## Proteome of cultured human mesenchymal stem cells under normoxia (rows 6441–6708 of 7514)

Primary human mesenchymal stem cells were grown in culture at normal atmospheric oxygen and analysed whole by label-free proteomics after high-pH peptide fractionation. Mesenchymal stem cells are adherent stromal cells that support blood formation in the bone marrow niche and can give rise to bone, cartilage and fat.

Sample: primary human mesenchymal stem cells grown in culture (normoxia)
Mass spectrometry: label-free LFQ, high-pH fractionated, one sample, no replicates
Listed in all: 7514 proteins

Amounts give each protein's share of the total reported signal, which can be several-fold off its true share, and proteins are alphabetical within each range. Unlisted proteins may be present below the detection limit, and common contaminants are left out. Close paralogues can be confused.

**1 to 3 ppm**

| symbol | accession | protein name |
| --- | --- | --- |
| ABCA1 | O95477 | Phospholipid-transporting ATPase ABCA1 |
| ABTB3 | A6QL63 | Ankyrin repeat- and BTB/POZ domain-containing protein 3 |
| ACAD10 | Q6JQN1 | Acyl-CoA dehydrogenase family member 10 |
| ACP6 | Q9NPH0 | Lysophosphatidic acid phosphatase type 6 |
| ACVR1 | Q04771 | Activin receptor type-1 |
| ADAM15 | Q13444 | Disintegrin and metalloproteinase domain-containing protein 15 |
| ADAMTS12 | P58397 | A disintegrin and metalloproteinase with thrombospondin motifs 12 |
| ADCY9 | O60503 | Adenylate cyclase type 9 |
| ADGRG1 | Q9Y653 | Adhesion G-protein coupled receptor G1 |
| AFAP1L2 | Q8N4X5 | Actin filament-associated protein 1-like 2 |
| AGGF1 | Q8N302 | Angiogenic factor with G patch and FHA domains 1 |
| ALDH3B1 | P43353 | Aldehyde dehydrogenase family 3 member B1 |
| AMOTL1 | Q8IY63 | Angiomotin-like protein 1 |
| ANKIB1 | Q9P2G1 | Ankyrin repeat and IBR domain-containing protein 1 |
| AP1S2 | P56377 | AP-1 complex subunit sigma-2 |
| ARHGEF10L | Q9HCE6 | Rho guanine nucleotide exchange factor 10-like protein |
| ARMH3 | Q5T2E6 | Armadillo-like helical domain-containing protein 3 |
| ATAD3B | Q5T9A4 | ATPase family AAA domain-containing protein 3B |
| ATP1B1 | P05026 | Sodium/potassium-transporting ATPase subunit beta-1 |
| ATP5MJ | P56378 | ATP synthase F(0) complex subunit j, mitochondrial |
| ATP6V0D2 | Q8N8Y2 | V-type proton ATPase subunit d 2 |
| AURKA | O14965 | Aurora kinase A |
| B3GALT6 | Q96L58 | Beta-1,3-galactosyltransferase 6 |
| B3GAT3 | O94766 | Galactosylgalactosylxylosylprotein 3-beta-glucuronosyltransferase 3 |
| BCAM | P50895 | Basal cell adhesion molecule |
| BRAF | P15056 | Serine/threonine-protein kinase B-raf |
| BRMS1L | Q5PSV4 | Breast cancer metastasis-suppressor 1-like protein |
| CA5B | Q9Y2D0 | Carbonic anhydrase 5B, mitochondrial |
| CARMIL2 | Q6F5E8 | Capping protein, Arp2/3 and myosin-I linker protein 2 |
| CASTOR2 | A6NHX0 | Cytosolic arginine sensor for mTORC1 subunit 2 |
| CBLB | Q13191 | E3 ubiquitin-protein ligase CBL-B |
| CCDC32 | Q9BV29 | Coiled-coil domain-containing protein 32 |
| CCN4 | O95388 | CCN family member 4 |
| CCNB1 | P14635 | G2/mitotic-specific cyclin-B1 |
| CCNL1 | Q9UK58 | Cyclin-L1 |
| CD55 | P08174 | Complement decay-accelerating factor |
| CDC42SE1 | Q9NRR8 | CDC42 small effector protein 1 |
| CDCA2 | Q69YH5 | Cell division cycle-associated protein 2 |
| CDK14 | O94921 | Cyclin-dependent kinase 14 |
| CEP170B | Q9Y4F5 | Centrosomal protein of 170 kDa protein B |
| CEP68 | Q76N32 | Centrosomal protein of 68 kDa |
| CFAP97 | Q9P2B7 | Cilia- and flagella-associated protein 97 |
| CHD7 | Q9P2D1 | Chromodomain-helicase-DNA-binding protein 7 |
| CHEK2 | O96017 | Serine/threonine-protein kinase Chk2 |
| CHTF8 | P0CG13 | Chromosome transmission fidelity protein 8 homolog |
| CLEC11A | Q9Y240 | C-type lectin domain family 11 member A |
| CMIP | Q8IY22 | C-Maf-inducing protein |
| COQ8B | Q96D53 | Atypical kinase COQ8B, mitochondrial |
| CRPPA | A4D126 | D-ribitol-5-phosphate cytidylyltransferase |
| CST3 | P01034 | Cystatin-C |
| DAPP1 | Q9UN19 | Dual adapter for phosphotyrosine and 3-phosphotyrosine and 3-phosphoinositide |
| DCAF11 | Q8TEB1 | DDB1- and CUL4-associated factor 11 |
| DCDC2 | Q9UHG0 | Doublecortin domain-containing protein 2 |
| DESI2 | Q9BSY9 | Deubiquitinase DESI2 |
| DHRS11 | Q6UWP2 | Dehydrogenase/reductase SDR family member 11 |
| DNAAF2 | Q9NVR5 | Protein kintoun |
| DNAJC12 | Q9UKB3 | DnaJ homolog subfamily C member 12 |
| DNLZ | Q5SXM8 | DNL-type zinc finger protein |
| DOK2 | O60496 | Docking protein 2 |
| DPY19L1 | Q2PZI1 | Protein C-mannosyl-transferase DPY19L1 |
| EAF1 | Q96JC9 | ELL-associated factor 1 |
| EBAG9 | O00559 | Receptor-binding cancer antigen expressed on SiSo cells |
| ECE2 | O60344 | Endothelin-converting enzyme 2 |
| EEF1A2 | Q05639 | Elongation factor 1-alpha 2 |
| EI24 | O14681 | Etoposide-induced protein 2.4 homolog |
| ELP6 | Q0PNE2 | Elongator complex protein 6 |
| EMC9 | Q9Y3B6 | ER membrane protein complex subunit 9 |
| ENTR1 | Q96C92 | Endosome-associated-trafficking regulator 1 |
| EPC2 | Q52LR7 | Enhancer of polycomb homolog 2 |
| FAM210A | Q96ND0 | Protein FAM210A |
| FAM98C | Q17RN3 | Protein FAM98C |
| FBXL8 | Q96CD0 | F-box/LRR-repeat protein 8 |
| FBXO28 | Q9NVF7 | F-box only protein 28 |
| FBXO4 | Q9UKT5 | F-box only protein 4 |
| FBXO42 | Q6P3S6 | F-box only protein 42 |
| FBXW5 | Q969U6 | F-box/WD repeat-containing protein 5 |
| FCSK | Q8N0W3 | L-fucose kinase |
| FERMT1 | Q9BQL6 | Fermitin family homolog 1 |
| FGD1 | P98174 | FYVE, RhoGEF and PH domain-containing protein 1 |
| FHIT | P49789 | Bis(5'-adenosyl)-triphosphatase |
| FN3K | Q9H479 | Fructosamine-3-kinase |
| FOXO3 | O43524 | Forkhead box protein O3 |
| FZD2 | Q14332 | Frizzled-2 |
| GDAP1 | Q8TB36 | Ganglioside-induced differentiation-associated protein 1 |
| GIMAP1 | Q8WWP7 | GTPase IMAP family member 1 |
| GNA12 | Q03113 | Guanine nucleotide-binding protein subunit alpha-12 |
| GTPBP3 | Q969Y2 | 5-taurinomethyluridine-[tRNA] synthase subunit GTPB3, mitochondrial |
| GZF1 | Q9H116 | GDNF-inducible zinc finger protein 1 |
| HAUS2 | Q9NVX0 | HAUS augmin-like complex subunit 2 |
| HBQ1 | P09105 | Hemoglobin subunit theta-1 |
| HDAC10 | Q969S8 | Polyamine deacetylase HDAC10 |
| HDAC8 | Q9BY41 | Histone deacetylase 8 |
| HIRA | P54198 | Protein HIRA |
| HOOK2 | Q96ED9 | Protein Hook homolog 2 |
| HSPB8 | Q9UJY1 | Heat shock protein beta-8 |
| HUS1 | O60921 | Checkpoint protein HUS1 |
| HVCN1 | Q96D96 | Voltage-gated hydrogen channel 1 |
| ICE2 | Q659A1 | Little elongation complex subunit 2 |
| IDS | P22304 | Iduronate 2-sulfatase |
| IFNGR1 | P15260 | Interferon gamma receptor 1 |
| IFT22 | Q9H7X7 | Intraflagellar transport protein 22 homolog |
| IFT52 | Q9Y366 | Intraflagellar transport protein 52 homolog |
| INO80C | Q6PI98 | INO80 complex subunit C |
| IRF2 | P14316 | Interferon regulatory factor 2 |
| IRF4 | Q15306 | Interferon regulatory factor 4 |
| JAK3 | P52333 | Tyrosine-protein kinase JAK3 |
| KANSL1 | Q7Z3B3 | KAT8 regulatory NSL complex subunit 1 |
| KANSL2 | Q9H9L4 | KAT8 regulatory NSL complex subunit 2 |
| KBTBD4 | Q9NVX7 | Kelch repeat and BTB domain-containing protein 4 |
| KDM4A | O75164 | Lysine-specific demethylase 4A |
| KLHL13 | Q9P2N7 | Kelch-like protein 13 |
| LENG1 | Q96BZ8 | Leukocyte receptor cluster member 1 |
| LENG9 | Q96B70 | Leukocyte receptor cluster member 9 |
| LRRC15 | Q8TF66 | Leucine-rich repeat-containing protein 15 |
| LRRC20 | Q8TCA0 | Leucine-rich repeat-containing protein 20 |
| LSM10 | Q969L4 | U7 snRNA-associated Sm-like protein LSm10 |
| LYRM1 | O43325 | LYR motif-containing protein 1 |
| LYST | Q99698 | Lysosomal-trafficking regulator |
| MAOA | P21397 | Amine oxidase [flavin-containing] A |
| MAP2K5 | Q13163 | Dual specificity mitogen-activated protein kinase kinase 5 |
| MAP4K1 | Q92918 | Mitogen-activated protein kinase kinase kinase kinase 1 |
| MAP4K3 | Q8IVH8 | Mitogen-activated protein kinase kinase kinase kinase 3 |
| MATK | P42679 | Megakaryocyte-associated tyrosine-protein kinase |
| MECOM | Q03112 | Histone-lysine N-methyltransferase MECOM |
| MED30 | Q96HR3 | Mediator of RNA polymerase II transcription subunit 30 |
| MEFV | O15553 | Pyrin |
| METTL15 | A6NJ78 | 12S rRNA N(4)-cytidine methyltransferase METTL15 |
| MEX3C | Q5U5Q3 | RNA-binding E3 ubiquitin-protein ligase MEX3C |
| MINDY1 | Q8N5J2 | Ubiquitin carboxyl-terminal hydrolase MINDY-1 |
| MLX | Q9UH92 | Max-like protein X |
| MRPL51 | Q4U2R6 | Large ribosomal subunit protein mL51 |
| MRPL54 | Q6P161 | Large ribosomal subunit protein mL54 |
| MSRA | Q9UJ68 | Mitochondrial peptide methionine sulfoxide reductase |
| MTF2 | Q9Y483 | Metal-response element-binding transcription factor 2 |
| MTRF1 | O75570 | Peptide chain release factor 1, mitochondrial |
| MUL1 | Q969V5 | Mitochondrial ubiquitin ligase activator of NFKB 1 |
| MVB12B | Q9H7P6 | Multivesicular body subunit 12B |
| MZT1 | Q08AG7 | Mitotic-spindle organizing protein 1 |
| NAA80 | Q93015 | N-alpha-acetyltransferase 80 |
| NAAA | Q02083 | N-acylethanolamine-hydrolyzing acid amidase |
| NACC2 | Q96BF6 | Nucleus accumbens-associated protein 2 |
| NCF2 | P19878 | Neutrophil cytosol factor 2 |
| NOCT | Q9UK39 | Nocturnin |
| NOL4L | Q96MY1 | Nucleolar protein 4-like |
| NOTCH3 | Q9UM47 | Neurogenic locus notch homolog protein 3 |
| NRDE2 | Q9H7Z3 | Nuclear exosome regulator NRDE2 |
| NUDT12 | Q9BQG2 | NAD-capped RNA hydrolase NUDT12 |
| NUDT16L1 | Q9BRJ7 | Tudor-interacting repair regulator protein |
| NXT2 | Q9NPJ8 | NTF2-related export protein 2 |
| OGFOD2 | Q6N063 | 2-oxoglutarate and iron-dependent oxygenase domain-containing protein 2 |
| ORC1 | Q13415 | Origin recognition complex subunit 1 |
| PACSIN1 | Q9BY11 | Protein kinase C and casein kinase substrate in neurons protein 1 |
| PAG1 | Q9NWQ8 | Phosphoprotein associated with glycosphingolipid-enriched microdomains 1 |
| PAN2 | Q504Q3 | PAN2-PAN3 deadenylation complex catalytic subunit PAN2 |
| PCDHGB5 | Q9Y5G0 | Protocadherin gamma-B5 |
| PFKFB2 | O60825 | 6-phosphofructo-2-kinase/fructose-2,6-bisphosphatase 2 |
| PFKFB4 | Q16877 | 6-phosphofructo-2-kinase/fructose-2,6-bisphosphatase 4 |
| PHF1 | O43189 | PHD finger protein 1 |
| PID1 | Q7Z2X4 | PTB-containing, cubilin and LRP1-interacting protein |
| PISD | Q9UG56 | Phosphatidylserine decarboxylase proenzyme, mitochondrial |
| PITPNM2 | Q9BZ72 | Membrane-associated phosphatidylinositol transfer protein 2 |
| PNPLA8 | Q9NP80 | Calcium-independent phospholipase A2-gamma |
| POLM | Q9NP87 | DNA-directed DNA/RNA polymerase mu |
| POLR1H | Q9P1U0 | DNA-directed RNA polymerase I subunit RPA12 |
| POLR3GL | Q9BT43 | DNA-directed RNA polymerase III subunit RPC7-like |
| PPDPF | Q9H3Y8 | Pancreatic progenitor cell differentiation and proliferation factor |
| PPP1R14A | Q96A00 | Protein phosphatase 1 regulatory subunit 14A |
| PRC1 | O43663 | Protein regulator of cytokinesis 1 |
| PRMT6 | Q96LA8 | Protein arginine N-methyltransferase 6 |
| PROS1 | P07225 | Vitamin K-dependent protein S |
| PRTFDC1 | Q9NRG1 | Phosphoribosyltransferase domain-containing protein 1 |
| PTPRG | P23470 | Receptor-type tyrosine-protein phosphatase gamma |
| RAB33B | Q9H082 | Ras-related protein Rab-33B |
| RAB37 | Q96AX2 | Ras-related protein Rab-37 |
| RAB3IL1 | Q8TBN0 | Guanine nucleotide exchange factor for Rab-3A |
| RAD1 | O60671 | Cell cycle checkpoint protein RAD1 |
| RARA | P10276 | Retinoic acid receptor alpha |
| RASAL3 | Q86YV0 | RAS protein activator like-3 |
| RBKS | Q9H477 | Ribokinase |
| RBMX2 | Q9Y388 | RNA-binding motif protein, X-linked 2 |
| RFLNA | Q6ZTI6 | Refilin-A |
| RFX2 | P48378 | DNA-binding protein RFX2 |
| RFX7 | Q2KHR2 | DNA-binding protein RFX7 |
| RFXAP | O00287 | Regulatory factor X-associated protein |
| RIPK3 | Q9Y572 | Receptor-interacting serine/threonine-protein kinase 3 |
| RLF | Q13129 | Zinc finger protein Rlf |
| RNFT1 | Q5M7Z0 | E3 ubiquitin-protein ligase RNFT1 |
| RNPC3 | Q96LT9 | RNA-binding region-containing protein 3 |
| RPS6KC1 | Q96S38 | Ribosomal protein S6 kinase delta-1 |
| RSPRY1 | Q96DX4 | RING finger and SPRY domain-containing protein 1 |
| S100A12 | P80511 | Protein S100-A12 |
| SAC3D1 | A6NKF1 | SAC3 domain-containing protein 1 |
| SERAC1 | Q96JX3 | Protein SERAC1 |
| SERPINA1 | P01009 | Alpha-1-antitrypsin |
| SERPING1 | P05155 | Plasma protease C1 inhibitor |
| SETDB2 | Q96T68 | Histone-lysine N-methyltransferase SETDB2 |
| SFXN4 | Q6P4A7 | Sideroflexin-4 |
| SGPP1 | Q9BX95 | Sphingosine-1-phosphate phosphatase 1 |
| SGSH | P51688 | N-sulphoglucosamine sulphohydrolase |
| SH2B2 | O14492 | SH2B adapter protein 2 |
| SKAP2 | O75563 | Src kinase-associated phosphoprotein 2 |
| SLC25A29 | Q8N8R3 | Mitochondrial basic amino acids transporter |
| SLC27A2 | O14975 | Long-chain fatty acid transport protein 2 |
| SLC39A11 | Q8N1S5 | Zinc transporter ZIP11 |
| SLIT3 | O75094 | Slit homolog 3 protein |
| SMARCD3 | Q6STE5 | SWI/SNF-related matrix-associated actin-dependent regulator of chromatin subfamily D member 3 |
| SMIM20 | Q8N5G0 | Small integral membrane protein 20 |
| SNRK | Q9NRH2 | SNF-related serine/threonine-protein kinase |
| SOS1 | Q07889 | Son of sevenless homolog 1 |
| SOWAHC | Q53LP3 | Ankyrin repeat domain-containing protein SOWAHC |
| SPAG1 | Q07617 | Sperm-associated antigen 1 |
| SPATA18 | Q8TC71 | Mitochondria-eating protein |
| SPINDOC | Q9BUA3 | Spindlin interactor and repressor of chromatin-binding protein |
| SPRYD4 | Q8WW59 | SPRY domain-containing protein 4 |
| SRGN | P10124 | Serglycin |
| STC2 | O76061 | Stanniocalcin-2 |
| STRIP2 | Q9ULQ0 | Striatin-interacting protein 2 |
| TADA2B | Q86TJ2 | Transcriptional adapter 2-beta |
| TAF1 | P21675 | Transcription initiation factor TFIID subunit 1 |
| TAF5 | Q15542 | Transcription initiation factor TFIID subunit 5 |
| TAF8 | Q7Z7C8 | Transcription initiation factor TFIID subunit 8 |
| TBL1X | O60907 | F-box-like/WD repeat-containing protein TBL1X |
| TBXAS1 | P24557 | Thromboxane-A synthase |
| TCF3 | P15923 | Transcription factor E2-alpha |
| TCF4 | P15884 | Transcription factor 4 |
| TDG | Q13569 | G/T mismatch-specific thymine DNA glycosylase |
| TERF1 | P54274 | Telomeric repeat-binding factor 1 |
| TFPI2 | P48307 | Tissue factor pathway inhibitor 2 |
| TGFBR1 | P36897 | TGF-beta receptor type-1 |
| TIMM21 | Q9BVV7 | Mitochondrial import inner membrane translocase subunit Tim21 |
| TM7SF3 | Q9NS93 | Transmembrane 7 superfamily member 3 |
| TMED3 | Q9Y3Q3 | Transmembrane emp24 domain-containing protein 3 |
| TMEM131L | A2VDJ0 | Transmembrane protein 131-like |
| TMEM63A | O94886 | Mechanosensitive cation channel TMEM63A |
| TRAF7 | Q6Q0C0 | E3 ubiquitin-protein ligase TRAF7 |
| TRPM4 | Q8TD43 | Transient receptor potential cation channel subfamily M member 4 |
| TTC7B | Q86TV6 | Tetratricopeptide repeat protein 7B |
| TTYH3 | Q9C0H2 | Protein tweety homolog 3 |
| TUSC3 | Q13454 | Dolichyl-diphosphooligosaccharide--protein glycosyltransferase subunit TUSC3 |
| TYW3 | Q6IPR3 | tRNA wybutosine-synthesizing protein 3 homolog |
| UBA52/UBB/UBC | P62987 | Ubiquitin-ribosomal protein eL40 fusion protein |
| UBIAD1 | Q9Y5Z9 | UbiA prenyltransferase domain-containing protein 1 |
| UBOX5 | O94941 | RING finger protein 37 |
| UPF3A | Q9H1J1 | Regulator of nonsense transcripts 3A |
| UQCR10 | Q9UDW1 | Cytochrome b-c1 complex subunit 9 |
| USF2 | Q15853 | Upstream stimulatory factor 2 |
| USP20 | Q9Y2K6 | Ubiquitin carboxyl-terminal hydrolase 20 |
| USP28 | Q96RU2 | Ubiquitin carboxyl-terminal hydrolase 28 |
| USP33 | Q8TEY7 | Ubiquitin carboxyl-terminal hydrolase 33 |
| USP40 | Q9NVE5 | Ubiquitin carboxyl-terminal hydrolase 40 |
| USP9Y | O00507 | Ubiquitin carboxyl-terminal hydrolase 9Y |
| UXT | Q9UBK9 | Protein UXT |
| VAMP8 | Q9BV40 | Vesicle-associated membrane protein 8 |
| WBP2 | Q969T9 | WW domain-binding protein 2 |
| WDR83 | Q9BRX9 | WD repeat domain-containing protein 83 |
| WEE1 | P30291 | Wee1-like protein kinase |
| WWC2 | Q6AWC2 | Protein WWC2 |
| XAF1 | Q6GPH4 | XIAP-associated factor 1 |
| YJU2B | P13994 | Probable splicing factor YJU2B |
| ZBTB7B | O15156 | Zinc finger and BTB domain-containing protein 7B |
| ZC3H10 | Q96K80 | Zinc finger CCCH domain-containing protein 10 |
| ZFAND3 | Q9H8U3 | AN1-type zinc finger protein 3 |
| ZKSCAN3 | Q9BRR0 | Zinc finger protein with KRAB and SCAN domains 3 |
| ZNF407 | Q9C0G0 | Zinc finger protein 407 |
| ZNF737 | O75373 | Zinc finger protein 737 |
| ZNF746 | Q6NUN9 | Zinc finger protein 746 |
| ZNF770 | Q6IQ21 | Zinc finger protein 770 |
| ZNHIT3 | Q15649 | Zinc finger HIT domain-containing protein 3 |